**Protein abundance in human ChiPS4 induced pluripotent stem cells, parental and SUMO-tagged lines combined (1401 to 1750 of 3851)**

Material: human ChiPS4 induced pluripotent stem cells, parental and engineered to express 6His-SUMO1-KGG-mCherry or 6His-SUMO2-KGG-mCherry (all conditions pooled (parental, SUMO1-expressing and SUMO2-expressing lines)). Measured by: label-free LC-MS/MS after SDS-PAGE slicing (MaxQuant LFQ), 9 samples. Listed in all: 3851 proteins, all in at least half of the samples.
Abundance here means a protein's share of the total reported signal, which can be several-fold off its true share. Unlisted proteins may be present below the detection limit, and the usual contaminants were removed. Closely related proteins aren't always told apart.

gene name,protein name,abundance (ppm),detected in
DDX27,Probable ATP-dependent RNA helicase DDX27,71,9/9
GPX8,Probable glutathione peroxidase 8,70,9/9
ARPC5,Actin-related protein 2/3 complex subunit 5,70,8/9
FGF2,Fibroblast growth factor 2,70,9/9
SLC25A22,Mitochondrial glutamate carrier 1,70,9/9
GPS1,COP9 signalosome complex subunit 1,70,9/9
DFFA,DNA fragmentation factor subunit alpha,70,9/9
TSR1,Pre-rRNA-processing protein TSR1 homolog,70,9/9
YLPM1,YLP motif-containing protein 1,70,9/9
PES1,Pescadillo homolog,70,9/9
PPIL1,Peptidyl-prolyl cis-trans isomerase-like 1,70,9/9
BCAT1,"Branched-chain-amino-acid aminotransferase, cytosolic",70,9/9
SLTM,SAFB-like transcription modulator,70,9/9
BDH2,Dehydrogenase/reductase SDR family member 6,70,9/9
RFC5,Replication factor C subunit 5,69,9/9
COX6C,Cytochrome c oxidase subunit 6C,69,9/9
PITHD1,PITH domain-containing protein 1,69,9/9
SON,Protein SON,69,9/9
IMP3,U3 small nucleolar ribonucleoprotein protein IMP3,69,9/9
IGF2R,Cation-independent mannose-6-phosphate receptor,69,9/9
RTN3,Reticulon-3,69,9/9
AGL,Glycogen debranching enzyme,69,9/9
CGNL1,Cingulin-like protein 1,69,9/9
LIN7C,Protein lin-7 homolog C,68,9/9
SEC31A,Protein transport protein Sec31A,68,9/9
MIX23,Protein MIX23,68,9/9
CLNS1A,Methylosome subunit pICln,68,9/9
TRAPPC3,Trafficking protein particle complex subunit 3,68,9/9
ZNF638,Zinc finger protein 638,68,9/9
ACTL6A,Actin-like protein 6A,68,9/9
STK26,Serine/threonine-protein kinase 26,68,9/9
MRPL49,Large ribosomal subunit protein mL49,68,9/9
NDUFA6,NADH dehydrogenase [ubiquinone] 1 alpha subcomplex subunit 6,68,9/9
DDX23,Probable ATP-dependent RNA helicase DDX23,68,9/9
NUDT11,Diphosphoinositol polyphosphate phosphohydrolase 3-beta,68,9/9
COPS5,COP9 signalosome complex subunit 5,67,9/9
RFC4,Replication factor C subunit 4,67,9/9
RBX1,E3 ubiquitin-protein ligase RBX1,67,9/9
CLINT1,Clathrin interactor 1,67,9/9
ZC3HAV1,Zinc finger CCCH-type antiviral protein 1,67,9/9
BID,BH3-interacting domain death agonist,67,9/9
CBX1,Chromobox protein homolog 1,67,9/9
RAD50,DNA repair protein RAD50,67,9/9
FABP3,"Fatty acid-binding protein, heart",66,9/9
RAVER1,Ribonucleoprotein PTB-binding 1,66,9/9
EMC1,ER membrane protein complex subunit 1,66,9/9
ANXA7,Annexin A7,66,9/9
DCUN1D5,DCN1-like protein 5,66,9/9
CALU,Calumenin,66,9/9
DR1,Protein Dr1,66,9/9
SELENOI,Ethanolaminephosphotransferase 1,66,9/9
RAB3B,Ras-related protein Rab-3B,66,9/9
DNAJB11,DnaJ homolog subfamily B member 11,66,9/9
DDX47,Probable ATP-dependent RNA helicase DDX47,66,9/9
DYNC1LI1,Cytoplasmic dynein 1 light intermediate chain 1,66,9/9
EMC2,ER membrane protein complex subunit 2,65,9/9
CDC73,Parafibromin,65,9/9
LUZP1,Leucine zipper protein 1,65,9/9
DIABLO,Diablo IAP-binding mitochondrial protein,65,9/9
GNPNAT1,Glucosamine 6-phosphate N-acetyltransferase,65,9/9
STAT3,Signal transducer and activator of transcription 3,65,9/9
MRPL19,Large ribosomal subunit protein bL19m,65,9/9
LBR,Delta(14)-sterol reductase LBR,65,9/9
CWC15,Spliceosome-associated protein CWC15 homolog,65,9/9
TRIM24,Transcription intermediary factor 1-alpha,64,9/9
LRP1,Prolow-density lipoprotein receptor-related protein 1,64,9/9
GPX4,Phospholipid hydroperoxide glutathione peroxidase GPX4,64,9/9
THY1,Thy-1 membrane glycoprotein,64,9/9
HEBP1,Heme-binding protein 1,64,9/9
OPA1,"Dynamin-like GTPase OPA1, mitochondrial",64,9/9
PPIF,"Peptidyl-prolyl cis-trans isomerase F, mitochondrial",64,9/9
NCLN,BOS complex subunit NCLN,64,9/9
BAZ1B,Tyrosine-protein kinase BAZ1B,64,9/9
NOC2L,Nucleolar complex protein 2 homolog,64,9/9
PPP1R14B,Protein phosphatase 1 regulatory subunit 14B,64,9/9
IST1,IST1 homolog,64,9/9
PRPF31,U4/U6 small nuclear ribonucleoprotein Prp31,64,9/9
WDR82,WD repeat-containing protein 82,63,9/9
DDAH2,Putative hydrolase DDAH2,63,9/9
IDH3A,"Isocitrate dehydrogenase [NAD] subunit alpha, mitochondrial",63,9/9
EIF2AK2,"Interferon-induced, double-stranded RNA-activated protein kinase",63,9/9
UQCRB,Cytochrome b-c1 complex subunit 7,63,9/9
NUP160,Nuclear pore complex protein Nup160,63,9/9
KIF2C,Kinesin-like protein KIF2C,63,9/9
PTBP3,Polypyrimidine tract-binding protein 3,63,9/9
NUDT16L1,Tudor-interacting repair regulator protein,63,9/9
PAK2,Serine/threonine-protein kinase PAK 2,63,9/9
MAPK1,Mitogen-activated protein kinase 1,63,9/9
PNO1,RNA-binding protein PNO1,63,9/9
PACSIN2,Protein kinase C and casein kinase substrate in neurons protein 2,63,9/9
BYSL,Bystin,63,9/9
RNPEP,Aminopeptidase B,63,9/9
DHX30,ATP-dependent RNA helicase DHX30,63,9/9
LETM1,Mitochondrial proton/calcium exchanger protein,62,9/9
ADD1,Alpha-adducin,62,9/9
PKP2,Plakophilin-2,62,9/9
PPP6C,Serine/threonine-protein phosphatase 6 catalytic subunit,62,9/9
NOSIP,Nitric oxide synthase-interacting protein,62,9/9
TYMS,Thymidylate synthase,62,9/9
PLAA,Phospholipase A-2-activating protein,62,9/9
AIFM1,"Apoptosis-inducing factor 1, mitochondrial",62,9/9
BASP1,Brain acid soluble protein 1,62,9/9
SDHA,"Succinate dehydrogenase [ubiquinone] flavoprotein subunit, mitochondrial",62,9/9
UTP14A,U3 small nucleolar RNA-associated protein 14 homolog A,62,9/9
IDH2,"Isocitrate dehydrogenase [NADP], mitochondrial",62,9/9
FBXO2,F-box only protein 2,62,9/9
ARRB1,Beta-arrestin-1,62,9/9
CCDC6,Coiled-coil domain-containing protein 6,62,9/9
SH3BGRL,Adapter SH3BGRL,62,9/9
MCU,"Calcium uniporter protein, mitochondrial",62,9/9
IDE,Insulin-degrading enzyme,62,9/9
BUB1B,Mitotic checkpoint serine/threonine-protein kinase BUB1 beta,62,9/9
PYGB,"Glycogen phosphorylase, brain form",62,9/9
NTMT1,N-terminal Xaa-Pro-Lys N-methyltransferase 1,62,9/9
LUC7L3,Luc7-like protein 3,62,9/9
H2AC21,Histone H2A type 2-B,61,6/9
MRPL17,Large ribosomal subunit protein bL17m,61,9/9
EXOSC3,Exosome complex component RRP40,61,9/9
NHP2,H/ACA ribonucleoprotein complex subunit 2,61,9/9
CENPV,Centromere protein V,61,9/9
MYCBP,c-Myc-binding protein,61,9/9
MRPS23,Small ribosomal subunit protein mS23,61,9/9
NXN,Nucleoredoxin,61,9/9
BUD23,18S rRNA (guanine-N(7))-methyltransferase,61,9/9
MCTS1,Malignant T-cell-amplified sequence 1,61,9/9
IK,Protein Red,61,9/9
ATG3,Ubiquitin-like-conjugating enzyme ATG3,61,9/9
UBE2L6,Ubiquitin/ISG15-conjugating enzyme E2 L6,61,9/9
CPNE1,Copine-1,61,9/9
NUCB1,Nucleobindin-1,61,9/9
SWAP70,Switch-associated protein 70,61,9/9
VBP1,Prefoldin subunit 3,61,9/9
UBXN1,UBX domain-containing protein 1,61,9/9
CYFIP1,Cytoplasmic FMR1-interacting protein 1,60,9/9
ATP6V1D,V-type proton ATPase subunit D,60,9/9
COX7A2L,"Cytochrome c oxidase subunit 7A2-like, mitochondrial",60,9/9
COPG2,Coatomer subunit gamma-2,60,9/9
XPOT,Exportin-T,60,9/9
TUBA1A,Tubulin alpha-1A chain,60,9/9
NUDCD2,NudC domain-containing protein 2,60,9/9
PAPOLA,Poly(A) polymerase alpha,60,9/9
PMM2,Phosphomannomutase 2,60,9/9
PGP,Glycerol-3-phosphate phosphatase,60,9/9
LPCAT1,Lysophosphatidylcholine acyltransferase 1,59,9/9
KPNA6,Karyopherin subunit alpha 6,59,9/9
PLPBP,Pyridoxal phosphate homeostasis protein,59,9/9
PWP2,Periodic tryptophan protein 2 homolog,59,9/9
ATXN10,Ataxin-10,59,9/9
STX7,Syntaxin-7,59,9/9
TBRG4,FAST kinase domain-containing protein 4,59,9/9
TUBA4A,Tubulin alpha-4A chain,59,9/9
PDS5B,Sister chromatid cohesion protein PDS5 homolog B,59,9/9
NDUFB5,"NADH dehydrogenase [ubiquinone] 1 beta subcomplex subunit 5, mitochondrial",59,9/9
MTX1,Metaxin-1,59,9/9
PAK1,Serine/threonine-protein kinase PAK 1,58,9/9
EIF4E2,Eukaryotic translation initiation factor 4E type 2,58,9/9
CSTF3,Cleavage stimulation factor subunit 3,58,9/9
MOGS,Mannosyl-oligosaccharide glucosidase,58,9/9
BLMH,Bleomycin hydrolase,58,9/9
AP2A2,AP-2 complex subunit alpha-2,58,9/9
PLEKHA5,Pleckstrin homology domain-containing family A member 5,58,9/9
TRIP6,Thyroid receptor-interacting protein 6,58,9/9
DNAJC19,Mitochondrial import inner membrane translocase subunit TIM14,58,9/9
MRPL3,Large ribosomal subunit protein uL3m,58,9/9
RAB21,Ras-related protein Rab-21,57,9/9
PUM1,Pumilio homolog 1,57,9/9
OGT,UDP-N-acetylglucosamine--peptide N-acetylglucosaminyltransferase 110 kDa subunit,57,9/9
NAE1,NEDD8-activating enzyme E1 regulatory subunit,57,9/9
CBR3,Carbonyl reductase [NADPH] 3,57,9/9
AAAS,Aladin,57,9/9
NCAPG,Condensin complex subunit 3,57,9/9
PLK1,Serine/threonine-protein kinase PLK1,57,9/9
NGDN,Neuroguidin,57,9/9
PIPOX,Peroxisomal sarcosine oxidase,57,9/9
TMEM97,Sigma intracellular receptor 2,57,9/9
NDUFB6,NADH dehydrogenase [ubiquinone] 1 beta subcomplex subunit 6,57,9/9
USP39,Ubiquitin carboxyl-terminal hydrolase 39,57,9/9
NOC4L,Nucleolar complex protein 4 homolog,57,9/9
THYN1,Thymocyte nuclear protein 1,57,9/9
SNX5,Sorting nexin-5,57,9/9
KPNA4,Importin subunit alpha-3,57,9/9
RAB8A,Ras-related protein Rab-8A,57,9/9
DHX29,ATP-dependent RNA helicase DHX29,57,9/9
AK1,Adenylate kinase isoenzyme 1,57,9/9
NEDD8,NEDD8 ubiquitin like modifier,56,9/9
PMVK,Phosphomevalonate kinase,56,9/9
MRPS18B,Small ribosomal subunit protein mS40,56,9/9
RBM26,RNA-binding protein 26,56,9/9
ERP44,Endoplasmic reticulum resident protein 44,56,9/9
NCBP1,Nuclear cap-binding protein subunit 1,56,9/9
CPSF3,Cleavage and polyadenylation specificity factor subunit 3,56,9/9
LIG1,DNA ligase 1,56,9/9
F11R,Junctional adhesion molecule A,56,9/9
PSMG2,Proteasome assembly chaperone 2,56,9/9
FANCI,Fanconi anemia group I protein,56,9/9
NT5C2,Cytosolic purine 5'-nucleotidase,56,9/9
MRPS7,Small ribosomal subunit protein uS7m,56,9/9
CORO1B,Coronin-1B,56,9/9
CNOT9,CCR4-NOT transcription complex subunit 9,56,9/9
RPP14,Ribonuclease P protein subunit p14,56,8/9
PTPA,Serine/threonine-protein phosphatase 2A activator,55,9/9
UBA6,Ubiquitin-like modifier-activating enzyme 6,55,9/9
DDX54,ATP-dependent RNA helicase DDX54,55,9/9
PICALM,Phosphatidylinositol-binding clathrin assembly protein,55,9/9
TPX2,Targeting protein for Xklp2,55,9/9
GFM1,"Elongation factor G, mitochondrial",55,9/9
MAK16,Protein MAK16 homolog,55,9/9
WDR77,Methylosome protein WDR77,55,9/9
GTF3C1,General transcription factor 3C polypeptide 1,54,9/9
GULP1,PTB domain-containing engulfment adapter protein 1,54,9/9
VRTN,Vertnin,54,9/9
NRDC,Nardilysin,54,9/9
ELAC2,Zinc phosphodiesterase ELAC protein 2,54,9/9
SART1,U4/U6.U5 tri-snRNP-associated protein 1,54,9/9
SYMPK,Symplekin,54,9/9
AP3S1,AP-3 complex subunit sigma-1,54,9/9
NDUFA12,NADH dehydrogenase [ubiquinone] 1 alpha subcomplex subunit 12,54,9/9
NOP10,H/ACA ribonucleoprotein complex subunit 3,54,9/9
PAPSS1,Bifunctional 3'-phosphoadenosine 5'-phosphosulfate synthase 1,54,9/9
GTF2E2,Transcription initiation factor IIE subunit beta,54,9/9
UNC45A,Protein unc-45 homolog A,53,9/9
NDUFA8,NADH dehydrogenase [ubiquinone] 1 alpha subcomplex subunit 8,53,9/9
GTPBP1,GTP-binding protein 1,53,9/9
BRD4,Bromodomain-containing protein 4,53,9/9
MAT2B,Methionine adenosyltransferase 2 subunit beta,53,9/9
IER3IP1,Immediate early response 3-interacting protein 1,53,9/9
PQBP1,Polyglutamine-binding protein 1,53,9/9
RAP1GAP2,Rap1 GTPase-activating protein 2,53,6/9
RANBP3,Ran-binding protein 3,53,9/9
SRP19,Signal recognition particle 19 kDa protein,53,8/9
CHMP1A,Charged multivesicular body protein 1a,53,9/9
CHP1,Calcineurin B homologous protein 1,53,9/9
TMOD3,Tropomodulin-3,53,9/9
RCN1,Reticulocalbin-1,53,9/9
MCMBP,Mini-chromosome maintenance complex-binding protein,53,9/9
TMED2,Transmembrane emp24 domain-containing protein 2,53,9/9
GINS4,DNA replication complex GINS protein SLD5,53,9/9
PAFAH1B1,Platelet-activating factor acetylhydrolase IB subunit beta,53,9/9
MRPS16,Small ribosomal subunit protein bS16m,53,9/9
CSNK2B,Casein kinase II subunit beta,53,9/9
GLG1,Golgi apparatus protein 1,53,9/9
ISOC1,Isochorismatase domain-containing protein 1,53,9/9
NDUFV2,"NADH dehydrogenase [ubiquinone] flavoprotein 2, mitochondrial",53,9/9
SLC29A1,Equilibrative nucleoside transporter 1,53,9/9
RPA2,Replication protein A 32 kDa subunit,53,9/9
LGALS1,Galectin-1,53,8/9
VPS25,Vacuolar protein-sorting-associated protein 25,52,9/9
MRPL43,Large ribosomal subunit protein mL43,52,9/9
MYO6,Unconventional myosin-VI,52,9/9
NDUFB11,"NADH dehydrogenase [ubiquinone] 1 beta subcomplex subunit 11, mitochondrial",52,9/9
GATAD2A,Transcriptional repressor p66-alpha,52,9/9
ALDH16A1,Aldehyde dehydrogenase family 16 member A1,52,9/9
DTD1,D-aminoacyl-tRNA deacylase 1,52,9/9
TIMM23/TIMM23B,Mitochondrial import inner membrane translocase subunit Tim23,52,9/9
MYO1B,Unconventional myosin-Ib,52,9/9
TFG,Protein TFG,52,9/9
MRPL39,Large ribosomal subunit protein mL39,52,9/9
DYNLL2,"Dynein light chain 2, cytoplasmic",52,9/9
CCDC12,Coiled-coil domain-containing protein 12,52,9/9
MRPL45,Large ribosomal subunit protein mL45,51,9/9
DDX39A,ATP-dependent RNA helicase DDX39A,51,9/9
SMN1,Survival motor neuron protein,51,9/9
TPM2,Tropomyosin 2,51,9/9
C12orf57,Protein C10,51,9/9
LAS1L,Ribosomal biogenesis protein LAS1L,51,9/9
THUMPD1,THUMP domain-containing protein 1,51,9/9
NANS,N-acetylneuraminate-9-phosphate synthase,51,9/9
POLR2I,DNA-directed RNA polymerase II subunit RPB9,51,8/9
AIF1L,Allograft inflammatory factor 1-like,51,9/9
SMU1,WD40 repeat-containing protein SMU1,51,9/9
LRPAP1,Alpha-2-macroglobulin receptor-associated protein,51,9/9
LIG3,DNA ligase 3,51,9/9
PFDN4,Prefoldin subunit 4,50,9/9
SPCS3,Signal peptidase complex subunit 3,50,9/9
TXNDC9,Thioredoxin domain-containing protein 9,50,9/9
AHCYL1,S-adenosylhomocysteine hydrolase-like protein 1,50,9/9
SEC63,Translocation protein SEC63 homolog,50,9/9
SEC24C,Protein transport protein Sec24C,50,9/9
ME2,"NAD-dependent malic enzyme, mitochondrial",50,9/9
BUD31,Protein BUD31 homolog,50,9/9
SPECC1,Cytospin-B,50,7/9
TRIP12,E3 ubiquitin-protein ligase TRIP12,50,9/9
NDUFS8,"NADH dehydrogenase [ubiquinone] iron-sulfur protein 8, mitochondrial",50,9/9
POU5F1,"POU domain, class 5, transcription factor 1",50,9/9
CLPX,"ATP-dependent clpX-like chaperone, mitochondrial",50,9/9
GTF2F1,General transcription factor IIF subunit 1,50,9/9
DCTN1,Dynactin subunit 1,50,9/9
NUDCD1,NudC domain-containing protein 1,50,9/9
SF3B5,Splicing factor 3B subunit 5,50,9/9
PSMG3,Proteasome assembly chaperone 3,50,9/9
PGM2,Phosphopentomutase,50,9/9
NSDHL,"Sterol-4-alpha-carboxylate 3-dehydrogenase, decarboxylating",49,9/9
HSDL1,Inactive hydroxysteroid dehydrogenase-like protein 1,49,9/9
METTL1,tRNA (guanine-N(7)-)-methyltransferase,49,9/9
RBM28,RNA-binding protein 28,49,9/9
PUS1,Pseudouridylate synthase 1 homolog,49,9/9
BZW2,eIF5-mimic protein 1,49,9/9
RO60,RNA-binding protein RO60,49,9/9
FBLN1,Fibulin-1,49,9/9
RPS27L,Ribosomal protein eS27-like,49,9/9
TBCE,Tubulin-specific chaperone E,49,9/9
TIMM17A,Mitochondrial import inner membrane translocase subunit Tim17-A,49,9/9
CSNK2A2,Casein kinase II subunit alpha',49,9/9
ATP5F1D,"ATP synthase F(1) complex subunit delta, mitochondrial",49,9/9
MYG1,MYG1 exonuclease,49,9/9
NXF1,Nuclear RNA export factor 1,49,9/9
CHMP5,Charged multivesicular body protein 5,49,9/9
SRPK1,SRSF protein kinase 1,49,9/9
MRPS17,Small ribosomal subunit protein uS17m,49,9/9
DLGAP5,Disks large-associated protein 5,48,9/9
TMED7/TICAM2,Transmembrane emp24 domain-containing protein 7,48,9/9
MOV10,Helicase MOV-10,48,9/9
TMEM43,Transmembrane protein 43,48,9/9
POLDIP2,Polymerase delta-interacting protein 2,48,9/9
TMEM205,Transmembrane protein 205,48,9/9
ECHDC1,Ethylmalonyl-CoA decarboxylase,48,9/9
PITPNA,Phosphatidylinositol transfer protein alpha isoform,48,9/9
GPD2,"Glycerol-3-phosphate dehydrogenase, mitochondrial",48,9/9
YTHDF2,YTH domain-containing family protein 2,48,9/9
SDHB,"Succinate dehydrogenase [ubiquinone] iron-sulfur subunit, mitochondrial",48,9/9
FDXR,"NADPH:adrenodoxin oxidoreductase, mitochondrial",48,9/9
RNPS1,RNA-binding protein with serine-rich domain 1,48,9/9
GLMN,Glomulin,48,9/9
JARID2,Protein Jumonji,48,9/9
ASMTL,Probable bifunctional dTTP/UTP pyrophosphatase/methyltransferase protein,48,9/9
TUBB4A,Tubulin beta-4A chain,48,9/9
MRPL40,Large ribosomal subunit protein mL40,48,9/9
ALDH4A1,"Delta-1-pyrroline-5-carboxylate dehydrogenase, mitochondrial",48,9/9
UBTF,Nucleolar transcription factor 1,47,9/9
LAMTOR2,Ragulator complex protein LAMTOR2,47,9/9
ARID1A,AT-rich interactive domain-containing protein 1A,47,9/9
VAMP3,Vesicle-associated membrane protein 3,47,9/9
HNRNPUL2,Heterogeneous nuclear ribonucleoprotein U-like protein 2,47,9/9
NME3,Nucleoside diphosphate kinase 3,47,9/9
RRP9,U3 small nucleolar RNA-interacting protein 2,47,9/9
CDK11B/CDK11A,Cyclin-dependent kinase 11B,47,9/9
SELENOH,Selenoprotein H,47,9/9
RBP1,Retinol-binding protein 1,47,9/9
NDUFB9,NADH dehydrogenase [ubiquinone] 1 beta subcomplex subunit 9,47,9/9
PFKM,"ATP-dependent 6-phosphofructokinase, muscle type",47,9/9
PTPN12,Tyrosine-protein phosphatase non-receptor type 12,47,9/9
RAB35,Ras-related protein Rab-35,47,9/9
STUB1,E3 ubiquitin-protein ligase CHIP,47,9/9
HLA-C,"HLA class I histocompatibility antigen, C alpha chain",47,9/9
GLRX5,"Glutaredoxin-related protein 5, mitochondrial",47,9/9
MRPL44,Large ribosomal subunit protein mL44,47,9/9
VAMP8,Vesicle-associated membrane protein 8,46,9/9
UPP1,Uridine phosphorylase 1,46,9/9
HIBADH,"3-hydroxyisobutyrate dehydrogenase, mitochondrial",46,9/9
LIMA1,LIM domain and actin-binding protein 1,46,9/9